## Aedes aegypti 110674164, SH3 domain-containing protein

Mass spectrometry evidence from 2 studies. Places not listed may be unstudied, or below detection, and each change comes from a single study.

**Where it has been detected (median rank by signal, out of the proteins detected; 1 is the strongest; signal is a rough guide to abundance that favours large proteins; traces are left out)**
midgut — rank 610 of 2900 (1 study)
testis (Aedes aegypti with Wolbachia pipientis) — rank 1100 of 2400 (1 study)

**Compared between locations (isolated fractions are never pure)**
early embryo vs testis [Aedes aegypti]: quantified only in testis (n=3)